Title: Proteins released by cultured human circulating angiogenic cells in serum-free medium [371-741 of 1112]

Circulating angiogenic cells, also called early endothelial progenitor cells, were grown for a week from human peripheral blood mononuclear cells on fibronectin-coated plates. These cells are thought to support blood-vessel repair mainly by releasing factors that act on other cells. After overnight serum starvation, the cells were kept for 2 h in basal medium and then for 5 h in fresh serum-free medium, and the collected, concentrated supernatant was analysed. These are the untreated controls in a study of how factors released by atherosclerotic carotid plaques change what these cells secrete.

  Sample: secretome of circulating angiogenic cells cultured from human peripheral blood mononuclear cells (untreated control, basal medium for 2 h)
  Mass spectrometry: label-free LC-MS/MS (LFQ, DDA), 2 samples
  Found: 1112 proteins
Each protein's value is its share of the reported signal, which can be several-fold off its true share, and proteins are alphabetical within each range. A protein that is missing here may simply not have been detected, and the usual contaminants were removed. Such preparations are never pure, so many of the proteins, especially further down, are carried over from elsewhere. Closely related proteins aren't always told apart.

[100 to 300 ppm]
gene,description,known_location
A1BG,Alpha-1B-glycoprotein,secreted
ABRACL,Costars family protein ABRACL,
ACAA2,"3-ketoacyl-CoA thiolase, mitochondrial",mitochondrion
ACLY,ATP-citrate synthase,cytoplasm and cytosol
ACO2,"Aconitate hydratase, mitochondrial",mitochondrion
ACP2,Lysosomal acid phosphatase,lysosome
ACP5,Tartrate-resistant acid phosphatase type 5,lysosome
ACSL1,Long-chain-fatty-acid--CoA ligase 1,mitochondrion and peroxisome
ACTR1A,Alpha-centractin,cytoplasm and cytoskeleton
ADA2,Adenosine deaminase 2,secreted
ADAMDEC1,ADAM DEC1,secreted
ADH5,Alcohol dehydrogenase class-3,cytoplasm
AEBP1,Adipocyte enhancer-binding protein 1,secreted and cytoplasm
AHCY,Adenosylhomocysteinase,cytoplasm and melanosome
ALDH2,"Aldehyde dehydrogenase, mitochondrial",mitochondrion
ALDOC,Fructose-bisphosphate aldolase C,
ANP32B,Acidic leucine-rich nuclear phosphoprotein 32 family member B,nucleus and cytoplasm
ANPEP,Aminopeptidase N,cell membrane
AP1B1,AP-1 complex subunit beta-1,Golgi and cytoplasmic vesicle
AP2A2,AP-2 complex subunit alpha-2,cell membrane and membrane
AP2M1,AP-2 complex subunit mu,cell membrane and membrane
APEH,Acylamino-acid-releasing enzyme,cytoplasm
APOBR,Apolipoprotein B receptor,cell membrane
ARCN1,Coatomer subunit delta,cytoplasm and Golgi
ARF1/ARF3,ADP-ribosylation factor 1,Golgi and synapse
ARL8A,ADP-ribosylation factor-like protein 8A,late endosome membrane and lysosome
ARPC5,Actin-related protein 2/3 complex subunit 5,cytoplasm and cytoskeleton
ATIC,Bifunctional purine biosynthesis protein ATIC,cytoplasm and cytosol
ATP1A1,Sodium/potassium-transporting ATPase subunit alpha-1,cell membrane and basolateral cell membrane
ATP5PD,"ATP synthase peripheral stalk subunit d, mitochondrial",mitochondrion
ATP6V1E1,V-type proton ATPase subunit E 1,apical cell membrane and cytoplasmic vesicle
AZU1,Azurocidin,cytoplasmic granule membrane
BANF1,Barrier-to-autointegration factor,nucleus and chromosome
BCAP31,B-cell receptor-associated protein 31,endoplasmic reticulum
BGN,Biglycan,secreted and extracellular space
BLVRA,Biliverdin reductase A,cytoplasm and cytosol
C1QA,Complement C1q subcomponent subunit A,secreted and cell surface
C1QB,Complement C1q subcomponent subunit B,secreted and cell surface
C4BPA,C4b-binding protein alpha chain,secreted
CAB39,Calcium-binding protein 39,cytoplasm
CACYBP,Calcyclin-binding protein,nucleus and cytoplasm
CALM1,Calmodulin,
CALU,Calumenin,endoplasmic reticulum and Golgi
CAND1,Cullin-associated NEDD8-dissociated protein 1,cytoplasm and nucleus
CAPN1,Calpain-1 catalytic subunit,cytoplasm and cell membrane
CAPN2,Calpain-2 catalytic subunit,cytoplasm and cell membrane
CAPZA2,F-actin-capping protein subunit alpha-2,
CBR1,Carbonyl reductase [NADPH] 1,cytoplasm
CBX3,Chromobox protein homolog 3,nucleus
CCT7,T-complex protein 1 subunit eta,cytoplasm
CD9,CD9 antigen,cell membrane and membrane
CDC37,Hsp90 co-chaperone Cdc37,cytoplasm
CDV3,Protein CDV3 homolog,cytoplasm
CFB,Complement factor B,secreted and cell surface
CFD,Complement factor D,secreted
CFHR1,Complement factor H-related protein 1,secreted
CMPK1,UMP-CMP kinase,nucleus and cytoplasm
CNN2,Calponin-2,
COL14A1,Collagen alpha-1(XIV) chain,secreted and extracellular space
COPA,Coatomer subunit alpha,cytoplasm and Golgi
CORO7,Coronin-7,Golgi and cytoplasmic vesicle
CPVL,Probable serine carboxypeptidase CPVL,
CREG1,Protein CREG1,secreted
CS,"Citrate synthase, mitochondrial",mitochondrion
CSK,Tyrosine-protein kinase CSK,cytoplasm and cell membrane
CTSC,Dipeptidyl peptidase 1,lysosome
CTSG,Cathepsin G,cell membrane and cytoplasmic granule
CYBB,NADPH oxidase 2,cell membrane
CYCS,Cytochrome c,mitochondrion
CYFIP1/CYFIP2,Cytoplasmic FMR1-interacting protein 1,cytoplasm and perinuclear region
DBI,Acyl-CoA-binding protein,endoplasmic reticulum and Golgi
DCTN2,Dynactin subunit 2,cytoplasm and cytoskeleton
DDT/DDTL,D-dopachrome decarboxylase,cytoplasm
DDX5,Probable ATP-dependent RNA helicase DDX5,nucleus and nucleolus
DHX9,ATP-dependent RNA helicase A,nucleus and nucleoplasm
DLD,"Dihydrolipoyl dehydrogenase, mitochondrial",mitochondrion and nucleus
DNM2,Dynamin-2,cytoplasm and cytoskeleton
DOCK8,Dedicator of cytokinesis protein 8,cytoplasm and cell membrane
ECM1,Extracellular matrix protein 1,secreted and extracellular space
EEF1B2,Elongation factor 1-beta,
EFHD2,EF-hand domain-containing protein D2,membrane raft
EIF4A1,Eukaryotic initiation factor 4A-I,cytoplasm and perinuclear region
ELANE,Neutrophil elastase,cytoplasmic vesicle and phagosome
EMILIN2,EMILIN-2,secreted and extracellular space
ENO2,Gamma-enolase,cytoplasm and cell membrane
EPB41L3,Band 4.1-like protein 3,cytoplasm and cytoskeleton
ERH,Enhancer of rudimentary homolog,nucleus
ERP44,Endoplasmic reticulum resident protein 44,endoplasmic reticulum
ESD,S-formylglutathione hydrolase,cytoplasm and cytoplasmic vesicle
ETFA,"Electron transfer flavoprotein subunit alpha, mitochondrial",mitochondrion
ETFB,Electron transfer flavoprotein subunit beta,mitochondrion
ETHE1,"Persulfide dioxygenase ETHE1, mitochondrial",cytoplasm and nucleus
FAH,Fumarylacetoacetase,
FAU,Ubiquitin-like FUBI-ribosomal protein eS30 fusion protein,cytoplasm and nucleus
FBP1,"Fructose-1,6-bisphosphatase 1",
FBXO10,F-box only protein 10,cytoplasm
FKBP15,FK506-binding protein 15,cytoplasm and cell projection
FLII,Protein flightless-1 homolog,nucleus and cytoplasm
FLNB,Filamin-B,cytoplasm and cell cortex
FUBP1,Far upstream element-binding protein 1,nucleus
G3BP1,Ras GTPase-activating protein-binding protein 1,cytoplasm and cytosol
GART,Trifunctional purine biosynthetic protein adenosine-3,
GATD3,"Glutamine amidotransferase-like class 1 domain-containing protein 3, mitochondrial",mitochondrion
GCLC,Glutamate--cysteine ligase catalytic subunit,
GDI1,Rab GDP dissociation inhibitor alpha,cytoplasm and Golgi
GLO1,Lactoylglutathione lyase,
GLRX,Glutaredoxin-1,cytoplasm
GMFG,Glia maturation factor gamma,
GNPDA1,Glucosamine-6-phosphate deaminase 1,cytoplasm
GSR,"Glutathione reductase, mitochondrial",mitochondrion and cytoplasm
GSTO1,Glutathione S-transferase omega-1,cytoplasm and cytosol
H1-3,Histone H1.3,nucleus and chromosome
HADHA,"Trifunctional enzyme subunit alpha, mitochondrial",mitochondrion
HEBP1,Heme-binding protein 1,cytoplasm
HINT1,Adenosine 5'-monophosphoramidase HINT1,cytoplasm and nucleus
HMGA1,High mobility group protein HMG-I/HMG-Y,nucleus and chromosome
HNMT,Histamine N-methyltransferase,cytoplasm
HNRNPDL,Heterogeneous nuclear ribonucleoprotein D-like,nucleus and cytoplasm
HNRNPF,Heterogeneous nuclear ribonucleoprotein F,nucleus and nucleoplasm
HNRNPH1,Heterogeneous nuclear ribonucleoprotein H,nucleus and nucleoplasm
HNRNPH3,Heterogeneous nuclear ribonucleoprotein H3,nucleus
HNRNPUL2,Heterogeneous nuclear ribonucleoprotein U-like protein 2,nucleus
HPCA/NCALD/HPCAL1,Neuron-specific calcium-binding protein hippocalcin,cytoplasm and cytosol
HPRT1,Hypoxanthine-guanine phosphoribosyltransferase,cytoplasm
HSD17B10,3-hydroxyacyl-CoA dehydrogenase type-2,mitochondrion
HSPB1,Heat shock protein beta-1,cytoplasm and nucleus
HSPG2,Basement membrane-specific heparan sulfate proteoglycan core protein,secreted and extracellular space
IGLL5/IGLC1,Immunoglobulin lambda-like polypeptide 5,secreted
KHDRBS1,"KH domain-containing, RNA-binding, signal transduction-associated protein 1",nucleus and cytoplasm
KHSRP,Far upstream element-binding protein 2,nucleus and cytoplasm
KIF5B,Kinesin-1 heavy chain,cytoplasm and cytoskeleton
KPNB1,Importin subunit beta-1,cytoplasm and nucleus
KTN1,Kinectin,endoplasmic reticulum
KYNU,Kynureninase,cytoplasm and cytosol
LAMP2,Lysosome-associated membrane glycoprotein 2,lysosome and endosome membrane
LRP1,Prolow-density lipoprotein receptor-related protein 1,cell membrane and membrane
LRRFIP1,Leucine-rich repeat flightless-interacting protein 1,nucleus and cytoplasm
LTBP2,Latent-transforming growth factor beta-binding protein 2,secreted and extracellular space
LYN,Tyrosine-protein kinase Lyn,cell membrane and nucleus
MAN2B1,Lysosomal alpha-mannosidase,lysosome
MAP4,Microtubule-associated protein 4,cytoplasm and cytoskeleton
MAPK1,Mitogen-activated protein kinase 1,cytoplasm and cytoskeleton
MAPRE1,Microtubule-associated protein RP/EB family member 1,cytoplasm and cytoskeleton
MATR3,Matrin-3,nucleus
ME2,"NAD-dependent malic enzyme, mitochondrial",mitochondrion
MECP2,Methyl-CpG-binding protein 2,nucleus
MMP9,Matrix metalloproteinase-9,secreted and extracellular space
MPP1,55 kDa erythrocyte membrane protein,cell membrane and cell projection
MRC1,Macrophage mannose receptor 1,endosome membrane and cell membrane
MYDGF,Myeloid-derived growth factor,secreted and endoplasmic reticulum
MYO1G,Unconventional myosin-Ig,cell membrane and cell projection
NACA,Nascent polypeptide-associated complex subunit alpha,cytoplasm and nucleus
NANS,N-acetylneuraminate-9-phosphate synthase,
NAP1L4,Nucleosome assembly protein 1-like 4,nucleus and cytoplasm
NAPA,Alpha-soluble NSF attachment protein,cell membrane
NARS1,"Asparagine--tRNA ligase, cytoplasmic",cytoplasm
NCF1C/NCF1/NCF1B,Putative neutrophil cytosol factor 1C,cytoplasm
NHERF1,Na(+)/H(+) exchange regulatory cofactor NHE-RF1,cytoplasm and apical cell membrane
NONO,Non-POU domain-containing octamer-binding protein,nucleus and nucleolus
NPEPPS,Puromycin-sensitive aminopeptidase,cytoplasm and cytosol
NSF,Vesicle-fusing ATPase,cytoplasm
NUCB1,Nucleobindin-1,Golgi and cytoplasm
NUCKS1,Nuclear ubiquitous casein and cyclin-dependent kinase substrate 1,nucleus and chromosome
NUMA1,Nuclear mitotic apparatus protein 1,nucleus and nucleoplasm
NUTF2,Nuclear transport factor 2,cytoplasm and cytosol
PA2G4,Proliferation-associated protein 2G4,cytoplasm and nucleus
PAFAH1B2,Platelet-activating factor acetylhydrolase IB subunit alpha2,cytoplasm
PAICS,Bifunctional phosphoribosylaminoimidazole carboxylase/phosphoribosylaminoimidazole succinocarboxamide synthetase,
PAK2/PAK3,Serine/threonine-protein kinase PAK 2,cytoplasm and nucleus
PARP1,Poly [ADP-ribose] polymerase 1,chromosome and nucleus
PCBP2,Poly(rC)-binding protein 2,nucleus and cytoplasm
PDCD4,Programmed cell death protein 4,nucleus and cytoplasm
PDCD6IP,Programmed cell death 6-interacting protein,cytoplasm and cytosol
PGM2,Phosphopentomutase,cytoplasm and cytosol
PHB1,Prohibitin 1,mitochondrion and nucleus
PLBD1,Phospholipase B-like 1,lysosome
PLBD2,Putative phospholipase B-like 2,lysosome
PLIN3,Perilipin-3,lipid droplet and endosome membrane
PLPBP,Pyridoxal phosphate homeostasis protein,
PNP,Purine nucleoside phosphorylase,cytoplasm
PPP2R1A,Serine/threonine-protein phosphatase 2A 65 kDa regulatory subunit A alpha isoform,cytoplasm and nucleus
PRDX3,"Thioredoxin-dependent peroxide reductase, mitochondrial",mitochondrion and cytoplasm
PRKAR1A,cAMP-dependent protein kinase type I-alpha regulatory subunit,cell membrane
PSMA4,Proteasome subunit alpha type-4,cytoplasm and nucleus
PSMA5,Proteasome subunit alpha type-5,cytoplasm and nucleus
PSMA7,Proteasome subunit alpha type-7,cytoplasm and nucleus
PSMB1,Proteasome subunit beta type-1,cytoplasm and nucleus
PSMB10,Proteasome subunit beta type-10,cytoplasm and nucleus
PSMB8,Proteasome subunit beta type-8,cytoplasm and nucleus
PSMC2,26S proteasome regulatory subunit 7,cytoplasm
PSMC6,26S proteasome regulatory subunit 10B,cytoplasm and nucleus
PSMD9,26S proteasome non-ATPase regulatory subunit 9,
PYCARD,Apoptosis-associated speck-like protein containing a CARD,cytoplasm and inflammasome
RAB11B/RAB11A,Ras-related protein Rab-11B,recycling endosome membrane and cytoplasmic vesicle
RAB1B/RAB1C,Ras-related protein Rab-1B,cytoplasm and membrane
RAB8B,Ras-related protein Rab-8B,cell membrane and cytoplasmic vesicle
RAC1/RAC3,Ras-related C3 botulinum toxin substrate 1,cell membrane and melanosome
RACK1,Small ribosomal subunit protein RACK1,cell membrane and cytoplasm
RBM3,RNA-binding protein 3,nucleus and cytoplasm
RCSD1,CapZ-interacting protein,
RDX,Radixin,cell membrane and cytoplasm
RHOG,Rho-related GTP-binding protein RhoG,cell membrane
RNASE3,Eosinophil cationic protein,secreted
RPL10,Large ribosomal subunit protein uL16,cytoplasm
RPL13A/RPL13AP3,Large ribosomal subunit protein uL13,cytoplasm
RPL17,Large ribosomal subunit protein uL22,cytoplasm
RPL18A,Large ribosomal subunit protein eL20,cytoplasm
RPL21,Large ribosomal subunit protein eL21,cytoplasm and cytosol
RPL22,Large ribosomal subunit protein eL22,cytoplasm
RPL26/RPL26L1,Large ribosomal subunit protein uL24,cytoplasm
RPL27,Large ribosomal subunit protein eL27,cytoplasm and cytosol
RPL27A,Large ribosomal subunit protein uL15,cytoplasm
RPL29,Large ribosomal subunit protein eL29,cytoplasm
RPL30,Large ribosomal subunit protein eL30,cytoplasm
RPL32,Large ribosomal subunit protein eL32,cytoplasm
RPL34,Large ribosomal subunit protein eL34,cytoplasm and cytosol
RPL35,Large ribosomal subunit protein uL29,cytoplasm
RPL35A,Large ribosomal subunit protein eL33,cytoplasm
RPL36,Large ribosomal subunit protein eL36,cytoplasm and cytosol
RPL38,Large ribosomal subunit protein eL38,cytoplasm
RPL7,Large ribosomal subunit protein uL30,cytoplasm
RPL7A,Large ribosomal subunit protein eL8,cytoplasm
RPL9,Large ribosomal subunit protein uL6,cytoplasm
RPLP2,Large ribosomal subunit protein P2,
RPN1,Dolichyl-diphosphooligosaccharide--protein glycosyltransferase subunit 1,endoplasmic reticulum and melanosome
RPS13,Small ribosomal subunit protein uS15,cytoplasm and nucleus
RPS14,Small ribosomal subunit protein uS11,cytoplasm and nucleus
RPS15,Small ribosomal subunit protein uS19,cytoplasm
RPS15A,Small ribosomal subunit protein uS8,cytoplasm and nucleus
RPS16,Small ribosomal subunit protein uS9,cytoplasm and nucleus
RPS17,Small ribosomal subunit protein eS17,cytoplasm and nucleus
RPS20,Small ribosomal subunit protein uS10,cytoplasm
RPS21,Small ribosomal subunit protein eS21,cytoplasm and cytosol
RPS24,Small ribosomal subunit protein eS24,cytoplasm and nucleus
RPS25,Small ribosomal subunit protein eS25,cytoplasm
RPS27/RPS27L,Small ribosomal subunit protein eS27,cytoplasm and nucleus
RPS28,Small ribosomal subunit protein eS28,cytoplasm and cytosol
RPS29,Small ribosomal subunit protein uS14,cytoplasm and cytosol
RRBP1,Ribosome-binding protein 1,endoplasmic reticulum
RTCB,RNA-splicing ligase RtcB homolog,nucleus and cytoplasm
SARS1,"Serine--tRNA ligase, cytoplasmic",cytoplasm and nucleus
SEC23A/SEC23B,Protein transport protein Sec23A,cytoplasmic vesicle and copii-coated vesicle membrane
SELENBP1,Methanethiol oxidase,nucleus and cytoplasm
SEPTIN2,Septin-2,cytoplasm and cytoskeleton
SEPTIN9,Septin-9,cytoplasm and cytoskeleton
SERPINB6,Serpin B6,cytoplasm
SERPING1,Plasma protease C1 inhibitor,secreted
SET/SETSIP,Protein SET,cytoplasm and cytosol
SF1,Splicing factor 1,nucleus
SH3BP1,SH3 domain-binding protein 1,cell projection and cell junction
SLC25A5/SLC25A4,ADP/ATP translocase 2,mitochondrion and membrane
SLC3A2,Amino acid transporter heavy chain SLC3A2,apical cell membrane and cell membrane
SNRPD2,Small nuclear ribonucleoprotein Sm D2,cytoplasm and cytosol
SNX1,Sorting nexin-1,endosome membrane and Golgi
SNX12,Sorting nexin-12,membrane
SNX5,Sorting nexin-5,endosome and early endosome
SNX9,Sorting nexin-9,cytoplasmic vesicle membrane and cell membrane
SPTAN1,"Spectrin alpha chain, non-erythrocytic 1",cytoplasm and cytoskeleton
SPTB,"Spectrin beta chain, erythrocytic",cytoplasm and cytoskeleton
SPTBN1,"Spectrin beta chain, non-erythrocytic 1",cytoplasm and cytoskeleton
SRP14,Signal recognition particle 14 kDa protein,cytoplasm
SRP9,Signal recognition particle 9 kDa protein,cytoplasm
SRSF1,Serine/arginine-rich splicing factor 1,cytoplasm and nucleus
SRSF2,Serine/arginine-rich splicing factor 2,nucleus and nucleoplasm
SRSF6/SRSF4,Serine/arginine-rich splicing factor 6,nucleus
SRSF7,Serine/arginine-rich splicing factor 7,nucleus and cytoplasm
SSB,Lupus La protein,nucleus
ST13/ST13P5/ST13P4,Hsc70-interacting protein,cytoplasm
STAB1,Stabilin-1,membrane
STAT1,Signal transducer and activator of transcription 1-alpha/beta,cytoplasm and nucleus
STX7,Syntaxin-7,early endosome membrane
SWAP70,Switch-associated protein 70,cytoplasm and cell membrane
SYNCRIP,Heterogeneous nuclear ribonucleoprotein Q,cytoplasm and microsome
TAGLN,Transgelin,cytoplasm
TBCA,Tubulin-specific chaperone A,cytoplasm and cytoskeleton
TEP1,Telomerase protein component 1,nucleus and chromosome
TIMP1,Metalloproteinase inhibitor 1,secreted
TMOD3,Tropomodulin-3,cytoplasm and cytoskeleton
TNPO1,Transportin-1,cytoplasm and nucleus
TNS3,Tensin-3,cell junction and focal adhesion
TNXB,Tenascin-X,secreted and extracellular space
TOM1,Target of Myb1 membrane trafficking protein,cytoplasm and endosome membrane
TPD52L2,Tumor protein D54,
TPP1,Tripeptidyl-peptidase 1,lysosome and melanosome
TRA2B,Transformer-2 protein homolog beta,nucleus
TRIM28,Transcription intermediary factor 1-beta,nucleus
TTN,Titin,cytoplasm and nucleus
TUBA1A/TUBA3E,Tubulin alpha-1A chain,cytoplasm and cytoskeleton
TUBA4A,Tubulin alpha-4A chain,cytoplasm and cytoskeleton
TWF2,Twinfilin-2,cytoplasm and cytoskeleton
TXNDC17,Thioredoxin domain-containing protein 17,cytoplasm
TXNDC5,Thioredoxin domain-containing protein 5,endoplasmic reticulum
UBE2L3,Ubiquitin-conjugating enzyme E2 L3,nucleus and cytoplasm
UBE2N/UBE2NL,Ubiquitin-conjugating enzyme E2 N,nucleus and cytoplasm
UBE2V1,Ubiquitin-conjugating enzyme E2 variant 1,nucleus
UQCRC1,"Cytochrome b-c1 complex subunit 1, mitochondrial",mitochondrion
VAMP3,Vesicle-associated membrane protein 3,early endosome membrane and recycling endosome membrane
VAPA,Vesicle-associated membrane protein-associated protein A,endoplasmic reticulum and cell membrane
VCAN,Versican core protein,secreted and extracellular space
VWA3B,von Willebrand factor A domain-containing protein 3B,cytoplasm
VWF,von Willebrand factor,secreted and extracellular space
WARS1,"Tryptophan--tRNA ligase, cytoplasmic",cytoplasm
WASF2,Actin-binding protein WASF2,cytoplasm and cytoskeleton
YARS1,"Tyrosine--tRNA ligase, cytoplasmic",cytoplasm and nucleus
YWHAQ,14-3-3 protein theta,cytoplasm

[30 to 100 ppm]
gene,name,known_location
AKR7A2/AKR7L,Aflatoxin B1 aldehyde reductase member 2,mitochondrion and Golgi
APMAP,Adipocyte plasma membrane-associated protein,membrane
ATP6V1C1,V-type proton ATPase subunit C 1,cytoplasmic vesicle and secretory vesicle
CAPNS1,Calpain small subunit 1,cytoplasm and cell membrane
CCAR2,Cell cycle and apoptosis regulator protein 2,nucleus and cytoplasm
CD5L,CD5 antigen-like,secreted and cytoplasm
CES1,Liver carboxylesterase 1,endoplasmic reticulum and cytoplasm
CFHR5,Complement factor H-related protein 5,secreted
COX5A,"Cytochrome c oxidase subunit 5A, mitochondrial",mitochondrion
COX5B,"Cytochrome c oxidase subunit 5B, mitochondrial",mitochondrion
COX6B1,Cytochrome c oxidase subunit 6B1,mitochondrion
CPPED1,Serine/threonine-protein phosphatase CPPED1,cytoplasm
CRP,C-reactive protein,secreted
CSRP1,Cysteine and glycine-rich protein 1,nucleus
CTSH,Pro-cathepsin H,lysosome
EHD4,EH domain-containing protein 4,early endosome membrane and recycling endosome membrane
EIF3C/EIF3CL,Eukaryotic translation initiation factor 3 subunit C,cytoplasm
EML4,Echinoderm microtubule-associated protein-like 4,cytoplasm and cytoskeleton
EPRS1,Bifunctional glutamate/proline--tRNA ligase,cytoplasm and cytosol
FKBP1A,Peptidyl-prolyl cis-trans isomerase FKBP1A,cytoplasm and cytosol
FKBP3,Peptidyl-prolyl cis-trans isomerase FKBP3,nucleus
FMNL1,Formin-like protein 1,cytoplasm and cell membrane
FUS,RNA-binding protein FUS,nucleus
GBP1/GBP2,Guanylate-binding protein 1,cytoplasmic vesicle membrane and Golgi
GMFB,Glia maturation factor beta,
HLA-C,"HLA class I histocompatibility antigen, C alpha chain",cell membrane and endoplasmic reticulum
HNRNPUL1,Heterogeneous nuclear ribonucleoprotein U-like protein 1,nucleus
IL16,Pro-interleukin-16,secreted and cytoplasm
LPA,Apolipoprotein(a),
LRRC47,Leucine-rich repeat-containing protein 47,
LSM3,U6 snRNA-associated Sm-like protein LSm3,nucleus
MAT2B,Methionine adenosyltransferase 2 subunit beta,
NCEH1,Neutral cholesterol ester hydrolase 1,cell membrane and microsome
NDRG1,Protein NDRG1,cytoplasm and cytosol
NEDD8,Ubiquitin-like protein NEDD8,nucleus
NOP56,Nucleolar protein 56,nucleus and nucleolus
OGN,Mimecan,secreted and extracellular space
PCMT1,Protein-L-isoaspartate(D-aspartate) O-methyltransferase,cytoplasm and cytosol
PFDN2,Prefoldin subunit 2,nucleus and cytoplasm
PHB2,Prohibitin-2,mitochondrion and cytoplasm
PIP4K2A,Phosphatidylinositol 5-phosphate 4-kinase type-2 alpha,cell membrane and nucleus
PPP1R18,Phostensin,cytoplasm and cytoskeleton
PSMB9,Proteasome subunit beta type-9,cytoplasm and nucleus
PSMC5,26S proteasome regulatory subunit 8,cytoplasm and nucleus
RAB21,Ras-related protein Rab-21,endoplasmic reticulum and Golgi
RANBP1,Ran-specific GTPase-activating protein,
RPL19,Large ribosomal subunit protein eL19,cytoplasm
SASH3,SAM and SH3 domain-containing protein 3,
SDCBP,Syntenin-1,cell junction and focal adhesion
SERPINB8,Serpin B8,cytoplasm
SERPINF1,Pigment epithelium-derived factor,secreted and melanosome
SH3KBP1,SH3 domain-containing kinase-binding protein 1,cytoplasm and cytoskeleton
SNRPD3,Small nuclear ribonucleoprotein Sm D3,cytoplasm and cytosol
SNRPN/SNRPB,Small nuclear ribonucleoprotein-associated protein N,nucleus
SNU13,NHP2-like protein 1,nucleus and nucleolus
SSBP1,"Single-stranded DNA-binding protein, mitochondrial",mitochondrion
SUCLG2,"Succinate--CoA ligase [GDP-forming] subunit beta, mitochondrial",mitochondrion
TARDBP,TAR DNA-binding protein 43,nucleus and cytoplasm
TFRC,Transferrin receptor protein 1,cell membrane and melanosome
THBS2,Thrombospondin-2,
TOLLIP,Toll-interacting protein,cytoplasm and endosome
TPT1,Translationally-controlled tumor protein,cytoplasm
TXNDC12,Thioredoxin domain-containing protein 12,endoplasmic reticulum
VAC14,Protein VAC14 homolog,endosome membrane and microsome membrane
WIPF1,WAS/WASL-interacting protein family member 1,cytoplasmic vesicle and cytoplasm
YBX1/YBX3/YBX2,Y-box-binding protein 1,cytoplasm and nucleus